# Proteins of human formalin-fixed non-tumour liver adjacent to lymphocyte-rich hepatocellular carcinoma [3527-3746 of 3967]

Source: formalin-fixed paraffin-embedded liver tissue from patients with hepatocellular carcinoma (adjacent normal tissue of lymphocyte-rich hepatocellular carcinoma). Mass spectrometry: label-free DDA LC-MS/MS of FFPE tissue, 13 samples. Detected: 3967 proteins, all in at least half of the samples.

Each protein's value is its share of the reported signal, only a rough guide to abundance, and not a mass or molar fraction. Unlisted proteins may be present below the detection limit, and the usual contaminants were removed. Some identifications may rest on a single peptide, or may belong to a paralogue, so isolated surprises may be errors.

| gene | protein name | share (ppm) | found in |
| --- | --- | --- | --- |
| CALHM6 | Calcium homeostasis modulator protein 6 | 1.5 | 9/13 |
| PGAM2 | Phosphoglycerate mutase 2 | 1.5 | 10/13 |
| LOXL4 | Lysyl oxidase homolog 4 | 1.5 | 9/13 |
| NCF2 | Neutrophil cytosol factor 2 | 1.5 | 10/13 |
| LMBRD1 | Lysosomal cobalamin transport escort protein LMBD1 | 1.5 | 8/13 |
| CDC42EP1 | Cdc42 effector protein 1 | 1.5 | 10/13 |
| PTDSS1 | Phosphatidylserine synthase 1 | 1.5 | 13/13 |
| KBTBD11 | Kelch repeat and BTB domain-containing protein 11 | 1.5 | 8/13 |
| P4HA2 | Prolyl 4-hydroxylase subunit alpha-2 | 1.5 | 10/13 |
| NAA10 | N-alpha-acetyltransferase 10 | 1.5 | 13/13 |
| ABRAXAS2 | BRISC complex subunit Abraxas 2 | 1.5 | 11/13 |
| MOCS2 | Molybdopterin synthase catalytic subunit | 1.5 | 12/13 |
| ROBO1 | Roundabout homolog 1 | 1.5 | 9/13 |
| CENPC | Centromere protein C | 1.5 | 10/13 |
| CPNE8 | Copine-8 | 1.5 | 13/13 |
| ENPP7 | Ectonucleotide pyrophosphatase/phosphodiesterase family member 7 | 1.5 | 11/13 |
| RAB3GAP1 | Rab3 GTPase-activating protein catalytic subunit | 1.5 | 9/13 |
| TRIM47 | E3 ubiquitin-protein ligase TRIM47 | 1.5 | 7/13 |
| AMPD3 | AMP deaminase 3 | 1.5 | 12/13 |
| ZGPAT | Zinc finger CCCH-type with G patch domain-containing protein | 1.5 | 11/13 |
| TM9SF2 | Transmembrane 9 superfamily member 2 | 1.5 | 9/13 |
| MSTO1 | Protein misato homolog 1 | 1.5 | 9/13 |
| HSPA13 | Heat shock 70 kDa protein 13 | 1.4 | 13/13 |
| SLC22A1 | Solute carrier family 22 member 1 | 1.4 | 11/13 |
| RFC4 | Replication factor C subunit 4 | 1.4 | 13/13 |
| WASHC4 | WASH complex subunit 4 | 1.4 | 13/13 |
| WNT5A | Protein Wnt-5a | 1.4 | 8/13 |
| RAP1GDS1 | Rap1 GTPase-GDP dissociation stimulator 1 | 1.4 | 9/13 |
| NUDT16L1 | Tudor-interacting repair regulator protein | 1.4 | 13/13 |
| ZC3H7A | Zinc finger CCCH domain-containing protein 7A | 1.4 | 12/13 |
| PIK3CD | Phosphatidylinositol 4,5-bisphosphate 3-kinase catalytic subunit delta isoform | 1.4 | 13/13 |
| NOA1 | Nitric oxide-associated protein 1 | 1.4 | 12/13 |
| MRPL55 | Large ribosomal subunit protein mL55 | 1.4 | 13/13 |
| FNBP1 | Formin-binding protein 1 | 1.4 | 10/13 |
| AIMP2 | Aminoacyl tRNA synthase complex-interacting multifunctional protein 2 | 1.4 | 12/13 |
| SMAD5 | Mothers against decapentaplegic homolog 5 | 1.4 | 7/13 |
| MYO1E | Unconventional myosin-Ie | 1.4 | 13/13 |
| COG2 | Conserved oligomeric Golgi complex subunit 2 | 1.4 | 12/13 |
| GOLGA1 | Golgin subfamily A member 1 | 1.4 | 8/13 |
| MAP2K3 | Dual specificity mitogen-activated protein kinase kinase 3 | 1.4 | 10/13 |
| PSMG1 | Proteasome assembly chaperone 1 | 1.4 | 8/13 |
| RPS15 | Small ribosomal subunit protein uS19 | 1.4 | 11/13 |
| TPR | Nucleoprotein TPR | 1.4 | 7/13 |
| C6 | Complement component C6 | 1.4 | 10/13 |
| RASAL3 | RAS protein activator like-3 | 1.4 | 10/13 |
| CLPTM1 | Putative lipid scramblase CLPTM1 | 1.4 | 9/13 |
| VCAM1 | Vascular cell adhesion protein 1 | 1.4 | 10/13 |
| TOR1AIP2 | Torsin-1A-interacting protein 2 | 1.4 | 9/13 |
| CNNM3 | Metal transporter CNNM3 | 1.4 | 8/13 |
| ABHD12 | Lysophosphatidylserine lipase ABHD12 | 1.4 | 13/13 |
| SBF1 | Myotubularin-related protein 5 | 1.4 | 12/13 |
| POLRMT | DNA-directed RNA polymerase, mitochondrial | 1.4 | 11/13 |
| MTSS2 | Protein MTSS 2 | 1.4 | 9/13 |
| TUBB1 | Tubulin beta-1 chain | 1.4 | 13/13 |
| PROX1 | Prospero homeobox protein 1 | 1.4 | 9/13 |
| RIOX2 | Ribosomal oxygenase 2 | 1.4 | 9/13 |
| SPART | Spartin | 1.4 | 12/13 |
| SEPTIN10 | Septin-10 | 1.4 | 13/13 |
| MACF1 | Microtubule-actin cross-linking factor 1, isoforms 1/2/3/4/5 | 1.3 | 7/13 |
| ARHGAP4 | Rho GTPase-activating protein 4 | 1.3 | 13/13 |
| MRTO4 | mRNA turnover protein 4 homolog | 1.3 | 9/13 |
| IGKV1-16 | Immunoglobulin kappa variable 1-16 | 1.3 | 8/13 |
| IGHG3 | Immunoglobulin heavy constant gamma 3 | 1.3 | 11/13 |
| PPIL4 | Peptidyl-prolyl cis-trans isomerase-like 4 | 1.3 | 12/13 |
| VPS52 | Vacuolar protein sorting-associated protein 52 homolog | 1.3 | 13/13 |
| PPP1R3G | Protein phosphatase 1 regulatory subunit 3G | 1.3 | 7/13 |
| FLOT2 | Flotillin-2 | 1.3 | 10/13 |
| LAMA3 | Laminin subunit alpha-3 | 1.3 | 9/13 |
| OSGEPL1 | tRNA N6-adenosine threonylcarbamoyltransferase, mitochondrial | 1.3 | 9/13 |
| WDR5 | WD repeat-containing protein 5 | 1.3 | 10/13 |
| ARHGAP30 | Rho GTPase-activating protein 30 | 1.3 | 10/13 |
| SHTN1 | Shootin-1 | 1.3 | 11/13 |
| CDC42BPB | Serine/threonine-protein kinase MRCK beta | 1.3 | 9/13 |
| HCK | Tyrosine-protein kinase HCK | 1.3 | 13/13 |
| PLIN1 | Perilipin-1 | 1.3 | 13/13 |
| IGKV1-6 | Immunoglobulin kappa variable 1-6 | 1.3 | 7/13 |
| DDX59 | Probable ATP-dependent RNA helicase DDX59 | 1.3 | 10/13 |
| GTF3C5 | General transcription factor 3C polypeptide 5 | 1.3 | 7/13 |
| GNG12 | Guanine nucleotide-binding protein G(I)/G(S)/G(O) subunit gamma-12 | 1.3 | 13/13 |
| SPCS3 | Signal peptidase complex subunit 3 | 1.3 | 8/13 |
| ATP2A3 | Sarcoplasmic/endoplasmic reticulum calcium ATPase 3 | 1.3 | 10/13 |
| DGKA | Diacylglycerol kinase alpha | 1.3 | 10/13 |
| HPN | Serine protease hepsin | 1.3 | 8/13 |
| EIF2B1 | Translation initiation factor eIF2B subunit alpha | 1.3 | 12/13 |
| GNB1L | Guanine nucleotide-binding protein subunit beta-like protein 1 | 1.3 | 12/13 |
| VMA12 | Vacuolar ATPase assembly protein VMA12 | 1.3 | 8/13 |
| TXNDC9 | Thioredoxin domain-containing protein 9 | 1.3 | 13/13 |
| PARP4 | Protein mono-ADP-ribosyltransferase PARP4 | 1.3 | 10/13 |
| COBL | Protein cordon-bleu | 1.3 | 12/13 |
| FIBP | Acidic fibroblast growth factor intracellular-binding protein | 1.3 | 9/13 |
| PPP6R1 | Serine/threonine-protein phosphatase 6 regulatory subunit 1 | 1.2 | 12/13 |
| WASH2P | WAS protein family homolog 2 | 1.2 | 13/13 |
| GSDMB | Gasdermin-B | 1.2 | 8/13 |
| POLR2J | DNA-directed RNA polymerase II subunit RPB11-a | 1.2 | 9/13 |
| PEX13 | Peroxisomal membrane protein PEX13 | 1.2 | 9/13 |
| FAM50A | Protein FAM50A | 1.2 | 12/13 |
| PDP1 | [Pyruvate dehydrogenase [acetyl-transferring]]-phosphatase 1, mitochondrial | 1.2 | 12/13 |
| CHI3L1 | Chitinase-3-like protein 1 | 1.2 | 7/13 |
| TPST2 | Protein-tyrosine sulfotransferase 2 | 1.2 | 11/13 |
| DNAJC1 | DnaJ homolog subfamily C member 1 | 1.2 | 9/13 |
| NAA16 | N-alpha-acetyltransferase 16, NatA auxiliary subunit | 1.2 | 13/13 |
| TMEM68 | DGAT1/2-independent enzyme synthesizing storage lipids | 1.2 | 9/13 |
| H2AX | Histone H2AX | 1.2 | 13/13 |
| PRKCD | Protein kinase C delta type | 1.2 | 10/13 |
| RCL1 | RNA 3'-terminal phosphate cyclase-like protein | 1.2 | 13/13 |
| JMJD6 | Bifunctional arginine demethylase and lysyl-hydroxylase JMJD6 | 1.2 | 13/13 |
| STK39 | STE20/SPS1-related proline-alanine-rich protein kinase | 1.2 | 7/13 |
| CRTAP | Cartilage-associated protein | 1.2 | 9/13 |
| GORASP2 | Golgi reassembly-stacking protein 2 | 1.2 | 13/13 |
| COPS3 | COP9 signalosome complex subunit 3 | 1.2 | 11/13 |
| MCAM | Cell surface glycoprotein MUC18 | 1.2 | 8/13 |
| HINT3 | Adenosine 5'-monophosphoramidase HINT3 | 1.2 | 13/13 |
| TCEAL5 | Transcription elongation factor A protein-like 5 | 1.2 | 10/13 |
| RPL35 | Large ribosomal subunit protein uL29 | 1.2 | 13/13 |
| IMP3 | U3 small nucleolar ribonucleoprotein protein IMP3 | 1.2 | 11/13 |
| HDGFL3 | Hepatoma-derived growth factor-related protein 3 | 1.2 | 13/13 |
| ACP5 | Tartrate-resistant acid phosphatase type 5 | 1.2 | 10/13 |
| PDSS2 | All trans-polyprenyl-diphosphate synthase PDSS2 | 1.2 | 9/13 |
| ASCC3 | Activating signal cointegrator 1 complex subunit 3 | 1.2 | 13/13 |
| CHST13 | Carbohydrate sulfotransferase 13 | 1.2 | 11/13 |
| RNMT | mRNA cap guanine-N(7) methyltransferase | 1.2 | 13/13 |
| ELOVL5 | Very long chain fatty acid elongase 5 | 1.2 | 13/13 |
| MMP14 | Matrix metalloproteinase-14 | 1.2 | 7/13 |
| PTPN9 | Tyrosine-protein phosphatase non-receptor type 9 | 1.2 | 10/13 |
| MRPS18B | Small ribosomal subunit protein mS40 | 1.2 | 7/13 |
| RRM1 | Ribonucleoside-diphosphate reductase large subunit | 1.2 | 13/13 |
| RGS10 | Regulator of G-protein signaling 10 | 1.1 | 11/13 |
| MSI1 | RNA-binding protein Musashi homolog 1 | 1.1 | 10/13 |
| TERF2 | Telomeric repeat-binding factor 2 | 1.1 | 12/13 |
| DNAJA2 | DnaJ homolog subfamily A member 2 | 1.1 | 7/13 |
| BTD | Biotinidase | 1.1 | 11/13 |
| SMAD9 | Mothers against decapentaplegic homolog 9 | 1.1 | 13/13 |
| PISD | Phosphatidylserine decarboxylase proenzyme, mitochondrial | 1.1 | 13/13 |
| CD3E | T-cell surface glycoprotein CD3 epsilon chain | 1.1 | 12/13 |
| EPCAM | Epithelial cell adhesion molecule | 1.1 | 9/13 |
| MRPS27 | Small ribosomal subunit protein mS27 | 1.1 | 11/13 |
| ACAP1 | Arf-GAP with coiled-coil, ANK repeat and PH domain-containing protein 1 | 1.1 | 12/13 |
| G3BP2 | Ras GTPase-activating protein-binding protein 2 | 1.1 | 13/13 |
| DDX18 | ATP-dependent RNA helicase DDX18 | 1.1 | 12/13 |
| SH2D1A | SH2 domain-containing protein 1A | 1.1 | 11/13 |
| PPIG | Peptidyl-prolyl cis-trans isomerase G | 1.1 | 9/13 |
| VRK1 | Serine/threonine-protein kinase VRK1 | 1.1 | 12/13 |
| MME | Neprilysin | 1.1 | 13/13 |
| RCC1L | RCC1-like G exchanging factor-like protein | 1.1 | 12/13 |
| EML3 | Echinoderm microtubule-associated protein-like 3 | 1.1 | 10/13 |
| GCSH | Glycine cleavage system H protein, mitochondrial | 1.1 | 13/13 |
| IGHV4-39 | Immunoglobulin heavy variable 4-39 | 1.1 | 13/13 |
| FIP1L1 | Pre-mRNA 3'-end-processing factor FIP1 | 1.1 | 12/13 |
| SF3A2 | Splicing factor 3A subunit 2 | 1.1 | 10/13 |
| RBMY1B | RNA-binding motif protein, Y chromosome, family 1 member B | 1.1 | 12/13 |
| PACS1 | Phosphofurin acidic cluster sorting protein 1 | 1.1 | 9/13 |
| BAG5 | BAG family molecular chaperone regulator 5 | 1.1 | 13/13 |
| ENG | Endoglin | 1.1 | 8/13 |
| MPI | Mannose-6-phosphate isomerase | 1.1 | 13/13 |
| MTX2 | Metaxin-2 | 1.1 | 12/13 |
| SCFD2 | Sec1 family domain-containing protein 2 | 1.1 | 13/13 |
| HCCS | Holocytochrome c-type synthase | 1.1 | 11/13 |
| AIDA | Axin interactor, dorsalization-associated protein | 1.1 | 12/13 |
| APOC4 | Apolipoprotein C-IV | 1.1 | 9/13 |
| FCGRT | IgG receptor FcRn large subunit p51 | 1.1 | 13/13 |
| METTL13 | eEF1A lysine and N-terminal methyltransferase | 1.1 | 12/13 |
| DIMT1 | Dimethyladenosine transferase | 1.1 | 13/13 |
| NDUFAF1 | Complex I intermediate-associated protein 30, mitochondrial | 1.1 | 11/13 |
| KLC1 | Kinesin light chain 1 | 1 | 12/13 |
| TTPAL | Alpha-tocopherol transfer protein-like | 1 | 11/13 |
| VKORC1 | Vitamin K epoxide reductase complex subunit 1 | 1 | 7/13 |
| SLC7A6 | Y+L amino acid transporter 2 | 1 | 8/13 |
| UPF2 | Regulator of nonsense transcripts 2 | 1 | 9/13 |
| FAM234A | Protein FAM234A | 1 | 10/13 |
| CGN | Cingulin | 1 | 12/13 |
| PRPF31 | U4/U6 small nuclear ribonucleoprotein Prp31 | 1 | 13/13 |
| TRIM27 | Zinc finger protein RFP | 1 | 9/13 |
| ATOX1 | Copper transport protein ATOX1 | 1 | 10/13 |
| RHOT1 | Mitochondrial Rho GTPase 1 | 1 | 7/13 |
| CTBP2 | C-terminal-binding protein 2 | 1 | 9/13 |
| CDC42EP4 | Cdc42 effector protein 4 | 1 | 13/13 |
| COG6 | Conserved oligomeric Golgi complex subunit 6 | 1 | 13/13 |
| RUFY1 | RUN and FYVE domain-containing protein 1 | 1 | 13/13 |
| ESRP1 | Epithelial splicing regulatory protein 1 | 1 | 12/13 |
| LNPEP | Leucyl-cystinyl aminopeptidase | 1 | 8/13 |
| MTM1 | Myotubularin | 1 | 9/13 |
| MALT1 | Mucosa-associated lymphoid tissue lymphoma translocation protein 1 | 1 | 8/13 |
| GALC | Galactocerebrosidase | 0.99 | 7/13 |
| TOMM40L | Mitochondrial import receptor subunit TOM40B | 0.99 | 8/13 |
| ATXN2L | Ataxin-2-like protein | 0.99 | 12/13 |
| DDX39A | ATP-dependent RNA helicase DDX39A | 0.99 | 13/13 |
| NME6 | Nucleoside diphosphate kinase 6 | 0.99 | 9/13 |
| CUL3 | Cullin-3 | 0.98 | 12/13 |
| GTPBP4 | GTP-binding protein 4 | 0.98 | 10/13 |
| ATPAF1 | ATP synthase mitochondrial F1 complex assembly factor 1 | 0.97 | 13/13 |
| ARL8A | ADP-ribosylation factor-like protein 8A | 0.97 | 9/13 |
| GP1BB | Platelet glycoprotein Ib beta chain | 0.97 | 9/13 |
| WIZ | Protein Wiz | 0.97 | 12/13 |
| DCTN4 | Dynactin subunit 4 | 0.97 | 12/13 |
| PPP1R3E | Protein phosphatase 1 regulatory subunit 3E | 0.96 | 13/13 |
| MANBA | Beta-mannosidase | 0.96 | 10/13 |
| HARS2 | Histidine--tRNA ligase, mitochondrial | 0.96 | 7/13 |
| SYBU | Syntabulin | 0.95 | 10/13 |
| GADD45GIP1 | Large ribosomal subunit protein mL64 | 0.95 | 10/13 |
| NUBPL | Iron-sulfur cluster transfer protein NUBPL | 0.95 | 13/13 |
| NOTUM | Palmitoleoyl-protein carboxylesterase NOTUM | 0.95 | 8/13 |
| PFDN6 | Prefoldin subunit 6 | 0.95 | 10/13 |
| NUCKS1 | Nuclear ubiquitous casein and cyclin-dependent kinase substrate 1 | 0.95 | 7/13 |
| RIOX1 | Ribosomal oxygenase 1 | 0.95 | 10/13 |
| PI4K2A | Phosphatidylinositol 4-kinase type 2-alpha | 0.94 | 10/13 |
| ACMSD | 2-amino-3-carboxymuconate-6-semialdehyde decarboxylase | 0.94 | 12/13 |
| DSN1 | Kinetochore-associated protein DSN1 homolog | 0.94 | 9/13 |
| ZMPSTE24 | CAAX prenyl protease 1 homolog | 0.94 | 13/13 |
| COMMD3 | COMM domain-containing protein 3 | 0.93 | 13/13 |
| THSD4 | Thrombospondin type-1 domain-containing protein 4 | 0.93 | 12/13 |
| BAIAP2 | BAR/IMD domain-containing adapter protein 2 | 0.93 | 13/13 |
| MTRES1 | Mitochondrial transcription rescue factor 1 | 0.92 | 11/13 |
| PRUNE1 | Exopolyphosphatase PRUNE1 | 0.92 | 9/13 |
| DHX37 | Probable ATP-dependent RNA helicase DHX37 | 0.92 | 10/13 |
| SURF1 | Surfeit locus protein 1 | 0.92 | 12/13 |
| MYO7A | Unconventional myosin-VIIa | 0.91 | 10/13 |
| SLC4A1AP | Kanadaptin | 0.91 | 13/13 |
| AHCTF1 | Protein ELYS | 0.91 | 13/13 |
| CADM1 | Cell adhesion molecule 1 | 0.91 | 12/13 |
| TBL1X | F-box-like/WD repeat-containing protein TBL1X | 0.91 | 7/13 |